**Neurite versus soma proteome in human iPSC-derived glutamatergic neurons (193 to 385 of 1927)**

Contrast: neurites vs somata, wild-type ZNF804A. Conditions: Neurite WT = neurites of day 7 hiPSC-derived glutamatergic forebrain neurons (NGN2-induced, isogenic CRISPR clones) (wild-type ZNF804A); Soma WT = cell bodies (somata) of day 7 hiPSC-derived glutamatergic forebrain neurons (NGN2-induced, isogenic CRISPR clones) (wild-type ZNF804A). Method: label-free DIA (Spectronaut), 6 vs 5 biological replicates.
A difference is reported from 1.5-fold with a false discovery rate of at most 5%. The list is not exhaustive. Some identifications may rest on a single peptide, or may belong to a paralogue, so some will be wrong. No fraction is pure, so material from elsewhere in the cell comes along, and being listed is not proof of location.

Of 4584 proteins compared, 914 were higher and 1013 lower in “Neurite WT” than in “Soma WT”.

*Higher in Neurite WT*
* PTPRD (Receptor-type tyrosine-protein phosphatase delta); 3.1×, 6/6 agree
* KIFAP3 (Kinesin-associated protein 3); 3.1×, 6/6 agree
* UBQLN2 (Ubiquilin-2); 3.1×, 6/6 agree
* PAK4 (Serine/threonine-protein kinase PAK 4); 3.1×, 6/6 agree
* PTGR1 (Prostaglandin reductase 1); 3×, 6/6 agree
* NIBAN2 (Protein Niban 2); 3×, 6/6 agree
* DTNA (Dystrobrevin alpha); 3×, 6/6 agree
* PHACTR4 (Phosphatase and actin regulator 4); 3×, 6/6 agree
* TMEM169 (Transmembrane protein 169); 3×, 6/6 agree
* SORCS2 (VPS10 domain-containing receptor SorCS2); 3×, 6/6 agree
* MAP7D1 (MAP7 domain-containing protein 1); 3×, 6/6 agree
* DPH5 (Diphthine methyl ester synthase); 3×, 6/6 agree
* PRR36 (Proline-rich protein 36); 3×, 6/6 agree
* ACAT2 (Acetyl-CoA acetyltransferase, cytosolic); 3×, 6/6 agree
* VASP (Vasodilator-stimulated phosphoprotein); 3×, 6/6 agree
* CHN1 (N-chimaerin); 3×, 6/6 agree
* EFHD2 (EF-hand domain-containing protein D2); 3×, 6/6 agree
* CALD1 (Caldesmon); 3×, 6/6 agree
* NDRG2 (Protein NDRG2); 3×, 6/6 agree
* ABI1 (Abl interactor 1); 2.9×, 6/6 agree
* PPFIA1 (Liprin-alpha-1); 2.9×, 6/6 agree
* PPM1H (Protein phosphatase 1H); 2.9×, 6/6 agree
* PRUNE1 (Exopolyphosphatase PRUNE1); 2.9×, 6/6 agree
* SYT1 (Synaptotagmin-1); 2.9×, 6/6 agree
* FMN2 (Formin-2); 2.9×, 6/6 agree
* BLTP3A (Bridge-like lipid transfer protein family member 3A); 2.9×, 6/6 agree
* PRKCE (Protein kinase C epsilon type); 2.9×, 6/6 agree
* BMP4 (Bone morphogenetic protein 4); 2.9×, 6/6 agree
* NAV2 (Neuron navigator 2); 2.8×, 6/6 agree
* PPARGC1B (Peroxisome proliferator-activated receptor gamma coactivator 1-beta); 2.8×, 6/6 agree
* CTNND2 (Catenin delta-2); 2.8×, 6/6 agree
* CNN2 (Calponin-2); 2.8×, 6/6 agree
* LZIC (Protein LZIC); 2.8×, 6/6 agree
* SEMA7A (Semaphorin-7A); 2.8×, 6/6 agree
* KIAA0513 (Uncharacterized protein KIAA0513); 2.8×, 6/6 agree
* DSTN (Destrin); 2.8×, 6/6 agree
* LIMA1 (LIM domain and actin-binding protein 1); 2.7×, 6/6 agree
* CELSR3 (Cadherin EGF LAG seven-pass G-type receptor 3); 2.7×, 6/6 agree
* SELENON (Selenoprotein N); 2.7×, 6/6 agree
* VCAN (Versican core protein); 2.7×, 6/6 agree
* SCRN2 (Secernin-2); 2.7×, 6/6 agree
* RPS17 (Small ribosomal subunit protein eS17); 2.7×, 6/6 agree
* TUBA4A (Tubulin alpha-4A chain); 2.7×, 6/6 agree
* NDUFS5 (NADH dehydrogenase [ubiquinone] iron-sulfur protein 5); 2.7×, 5/5 agree
* CZIB (CXXC motif containing zinc binding protein); 2.7×, 6/6 agree
* PPP2R1A (Serine/threonine-protein phosphatase 2A 65 kDa regulatory subunit A alpha isoform); 2.7×, 6/6 agree
* SIRT2 (NAD-dependent protein deacetylase sirtuin-2); 2.7×, 6/6 agree
* KIF5A (Kinesin heavy chain isoform 5A); 2.7×, 6/6 agree
* STK39 (STE20/SPS1-related proline-alanine-rich protein kinase); 2.7×, 5/6 agree
* HEBP2 (Heme-binding protein 2); 2.7×, 6/6 agree
* RENBP (N-acylglucosamine 2-epimerase); 2.7×, 4/4 agree
* RAPGEF6 (Rap guanine nucleotide exchange factor 6); 2.7×, 6/6 agree
* SLC44A2 (Choline transporter-like protein 2); 2.7×, 6/6 agree
* ANKRD13A (Ankyrin repeat domain-containing protein 13A); 2.7×, 6/6 agree
* FERMT2 (Fermitin family homolog 2); 2.7×, 6/6 agree
* EDIL3 (EGF-like repeat and discoidin I-like domain-containing protein 3); 2.7×, 6/6 agree
* CHML (Rab proteins geranylgeranyltransferase component A 2); 2.7×, 6/6 agree
* PPP1R14B (Protein phosphatase 1 regulatory subunit 14B); 2.7×, 6/6 agree
* PLPP6 (Polyisoprenoid diphosphate/phosphate phosphohydrolase PLPP6); 2.7×, 6/6 agree
* CPLX1 (Complexin-1); 2.7×, 6/6 agree
* RBM43 (RNA-binding protein 43); 2.6×, 5/5 agree
* HOMER3 (Homer protein homolog 3); 2.6×, 6/6 agree
* EPN1 (Epsin-1); 2.6×, 6/6 agree
* RIDA (2-iminobutanoate/2-iminopropanoate deaminase); 2.6×, 6/6 agree
* ITGA7 (Integrin alpha-7); 2.6×, 6/6 agree
* VPS8 (Vacuolar protein sorting-associated protein 8 homolog); 2.6×, 6/6 agree
* UBE2O ((E3-independent) E2 ubiquitin-conjugating enzyme); 2.6×, 6/6 agree
* RAB1A (Ras-related protein Rab-1A); 2.6×, 6/6 agree
* GLRX (Glutaredoxin-1); 2.6×, 6/6 agree
* TPPP (Tubulin polymerization-promoting protein); 2.6×, 6/6 agree
* FER1L6 (Fer-1-like protein 6); 2.6×, 6/6 agree
* IQGAP1 (Ras GTPase-activating-like protein IQGAP1); 2.6×, 6/6 agree
* ADGRL2 (Adhesion G protein-coupled receptor L2); 2.6×, 6/6 agree
* DNM3 (Dynamin-3); 2.6×, 5/6 agree
* ENDOD1 (Endonuclease domain-containing 1 protein); 2.6×, 6/6 agree
* CDC42EP4 (Cdc42 effector protein 4); 2.6×, 6/6 agree
* PLIN3 (Perilipin-3); 2.6×, 6/6 agree
* MAPK8IP3 (C-Jun-amino-terminal kinase-interacting protein 3); 2.6×, 6/6 agree
* ATP1B2 (Sodium/potassium-transporting ATPase subunit beta-2); 2.6×, 6/6 agree
* RAB4B (Ras-related protein Rab-4B); 2.6×, 6/6 agree
* OTULIN (Ubiquitin thioesterase otulin); 2.6×, 6/6 agree
* KCTD7 (BTB/POZ domain-containing protein KCTD7); 2.6×, 6/6 agree
* MAP1S (Microtubule-associated protein 1S); 2.6×, 6/6 agree
* TBCE (Tubulin-specific chaperone E); 2.5×, 6/6 agree
* NEO1 (Neogenin); 2.5×, 6/6 agree
* PPP1R9B (Neurabin-2); 2.5×, 6/6 agree
* GMIP (GEM-interacting protein); 2.5×, 6/6 agree
* CCZ1B/CCZ1 (Vacuolar fusion protein CCZ1 homolog B); 2.5×, 6/6 agree
* STX1A (Syntaxin-1A); 2.5×, 6/6 agree
* NHLRC2 (NHL repeat-containing protein 2); 2.5×, 6/6 agree
* CFL1 (Cofilin-1); 2.5×, 6/6 agree
* TES (Testin); 2.5×, 6/6 agree
* SVIL (Supervillin); 2.5×, 6/6 agree
* PRTFDC1 (Phosphoribosyltransferase domain-containing protein 1); 2.5×, 6/6 agree
* RAB3A (Ras-related protein Rab-3A); 2.5×, 6/6 agree
* KIF21A (Kinesin-like protein KIF21A); 2.5×, 6/6 agree

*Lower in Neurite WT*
* TERF2 (Telomeric repeat-binding factor 2); 3.6×, 6/6 agree
* EXOSC5 (Exosome complex component RRP46); 3.6×, 6/6 agree
* AZGP1 (Zinc-alpha-2-glycoprotein); 3.6×, 4/5 agree
* BMS1 (Ribosome biogenesis protein BMS1 homolog); 3.6×, 5/5 agree
* ZC3H11A (Zinc finger CCCH domain-containing protein 11A); 3.6×, 6/6 agree
* PIAS4 (E3 SUMO-protein ligase PIAS4); 3.5×, 5/5 agree
* CBX5 (Chromobox protein homolog 5); 3.5×, 6/6 agree
* DNMT3A (DNA (cytosine-5)-methyltransferase 3A); 3.5×, 6/6 agree
* ATP5MF (ATP synthase F(0) complex subunit f, mitochondrial); 3.5×, 6/6 agree
* KDM5B (Lysine-specific demethylase 5B); 3.5×, 6/6 agree
* TCOF1 (Treacle protein); 3.5×, 6/6 agree
* SS18 (Protein SSXT); 3.5×, 6/6 agree
* RBM27 (RNA-binding protein 27); 3.5×, 6/6 agree
* PRR12 (Proline-rich protein 12); 3.5×, 3/3 agree
* ZNF618 (Zinc finger protein 618); 3.5×, 6/6 agree
* ARG1 (Arginase-1); 3.5×, 6/6 agree
* KHDRBS3 (KH domain-containing, RNA-binding, signal transduction-associated protein 3); 3.5×, 6/6 agree
* H3-7 (Histone H3-7); 3.5×, 6/6 agree
* STAG1 (Cohesin subunit SA-1); 3.5×, 6/6 agree
* U2AF1 (Splicing factor U2AF 35 kDa subunit); 3.5×, 6/6 agree
* ZCCHC17 (Zinc finger CCHC domain-containing protein 17); 3.4×, 6/6 agree
* KDM5A (Lysine-specific demethylase 5A); 3.4×, 6/6 agree
* CENPV (Centromere protein V); 3.4×, 6/6 agree
* GLT8D1 (Glycosyltransferase 8 domain-containing protein 1); 3.4×, 6/6 agree
* RPL27A (Large ribosomal subunit protein uL15); 3.4×, 6/6 agree
* PIAS1/PIAS2 (E3 SUMO-protein ligase PIAS1); 3.4×, 6/6 agree
* HEATR1 (HEAT repeat-containing protein 1); 3.4×, 6/6 agree
* TOP2B (DNA topoisomerase 2-beta); 3.4×, 6/6 agree
* RUNX1T1 (Protein CBFA2T1); 3.4×, 6/6 agree
* ORC3 (Origin recognition complex subunit 3); 3.4×, 5/5 agree
* UTP15 (U3 small nucleolar RNA-associated protein 15 homolog); 3.4×, 5/5 agree
* CPS1 (Carbamoyl-phosphate synthase [ammonia], mitochondrial); 3.4×, 6/6 agree
* BRD3 (Bromodomain-containing protein 3); 3.3×, 6/6 agree
* COL1A2 (Collagen alpha-2(I) chain); 3.3×, 6/6 agree
* CRNKL1 (Crooked neck-like protein 1); 3.3×, 6/6 agree
* RSL1D1 (Ribosomal L1 domain-containing protein 1); 3.3×, 6/6 agree
* RBM17 (Splicing factor 45); 3.3×, 6/6 agree
* MCM3AP (Germinal-center associated nuclear protein); 3.3×, 6/6 agree
* NAT10 (RNA cytidine acetyltransferase); 3.3×, 6/6 agree
* HIRA (Protein HIRA); 3.3×, 5/5 agree
* NELFA (Negative elongation factor A); 3.3×, 6/6 agree
* SMPD4 (Sphingomyelin phosphodiesterase 4); 3.2×, 6/6 agree
* MRPL53 (Large ribosomal subunit protein mL53); 3.2×, 5/5 agree
* DDX27 (Probable ATP-dependent RNA helicase DDX27); 3.2×, 6/6 agree
* RBM6 (RNA-binding protein 6); 3.2×, 6/6 agree
* NUP35 (Nucleoporin NUP35); 3.2×, 6/6 agree
* COIL (Coilin); 3.2×, 6/6 agree
* RBM15 (RNA-binding protein 15); 3.2×, 6/6 agree
* TMPO (Lamina-associated polypeptide 2, isoforms beta/gamma); 3.2×, 6/6 agree
* ZMYM4 (Zinc finger MYM-type protein 4); 3.2×, 5/5 agree
* LGMN (Legumain); 3.2×, 6/6 agree
* SUDS3 (Sin3 histone deacetylase corepressor complex component SDS3); 3.1×, 6/6 agree
* SNRPE (Small nuclear ribonucleoprotein E); 3.1×, 6/6 agree
* ZNF318 (Zinc finger protein 318); 3.1×, 6/6 agree
* VPS26C (Vacuolar protein sorting-associated protein 26C); 3.1×, 6/6 agree
* RBM12B (RNA-binding protein 12B); 3.1×, 6/6 agree
* ADAM22 (Disintegrin and metalloproteinase domain-containing protein 22); 3.1×, 6/6 agree
* NCBP2 (Nuclear cap-binding protein subunit 2); 3.1×, 6/6 agree
* HNRNPUL2 (Heterogeneous nuclear ribonucleoprotein U-like protein 2); 3.1×, 6/6 agree
* MYBBP1A (Myb-binding protein 1A); 3.1×, 6/6 agree
* GTF3C5 (General transcription factor 3C polypeptide 5); 3.1×, 6/6 agree
* RPS28 (Small ribosomal subunit protein eS28); 3.1×, 5/6 agree
* ADAR (Double-stranded RNA-specific adenosine deaminase); 3.1×, 6/6 agree
* PRPF4 (U4/U6 small nuclear ribonucleoprotein Prp4); 3.1×, 6/6 agree
* STRBP (Spermatid perinuclear RNA-binding protein); 3.1×, 6/6 agree
* SDF2 (Stromal cell-derived factor 2); 3.1×, 5/5 agree
* NVL (Nuclear valosin-containing protein-like); 3.1×, 4/4 agree
* AKAP8 (A-kinase anchor protein 8); 3.1×, 6/6 agree
* UTP4 (U3 small nucleolar RNA-associated protein 4 homolog); 3×, 6/6 agree
* SYMPK (Symplekin); 3×, 6/6 agree
* PNKP (Bifunctional polynucleotide phosphatase/kinase); 3×, 6/6 agree
* CCDC134 (Coiled-coil domain-containing protein 134); 3×, 6/6 agree
* SP3 (Transcription factor Sp3); 3×, 4/4 agree
* SUGP1 (SURP and G-patch domain-containing protein 1); 3×, 6/6 agree
* SUB1 (Activated RNA polymerase II transcriptional coactivator p15); 3×, 6/6 agree
* INTS8 (Integrator complex subunit 8); 3×, 6/6 agree
* MDC1 (Mediator of DNA damage checkpoint protein 1); 3×, 6/6 agree
* FUCA1 (Tissue alpha-L-fucosidase); 3×, 6/6 agree
* ZC3H13 (Zinc finger CCCH domain-containing protein 13); 3×, 6/6 agree
* DDX23 (Probable ATP-dependent RNA helicase DDX23); 3×, 6/6 agree
* YIPF4 (Protein YIPF4); 3×, 6/6 agree
* SRSF11 (Serine/arginine-rich splicing factor 11); 3×, 6/6 agree
* CAAP1 (Caspase activity and apoptosis inhibitor 1); 3×, 4/4 agree
* HIC2 (Hypermethylated in cancer 2 protein); 3×, 6/6 agree
* BRD4 (Bromodomain-containing protein 4); 3×, 6/6 agree
* NOSIP (Nitric oxide synthase-interacting protein); 3×, 6/6 agree
* YTHDF2 (YTH domain-containing family protein 2); 3×, 6/6 agree
* ZNF326 (DBIRD complex subunit ZNF326); 3×, 6/6 agree
* METTL16 (RNA N(6)-adenosine-methyltransferase METTL16); 3×, 5/5 agree
* RER1 (Protein RER1); 3×, 6/6 agree
* ZC3H14 (Zinc finger CCCH domain-containing protein 14); 3×, 6/6 agree
* INTS11 (Integrator complex subunit 11); 3×, 6/6 agree
* SAMD1 (Sterile alpha motif domain-containing protein 1); 3×, 6/6 agree
* PNN (Pinin); 3×, 6/6 agree
* MED6 (Mediator of RNA polymerase II transcription subunit 6); 3×, 6/6 agree
* SRSF12 (Serine/arginine-rich splicing factor 12); 3×, 6/6 agree
* PRCC (Proline-rich protein PRCC); 3×, 6/6 agree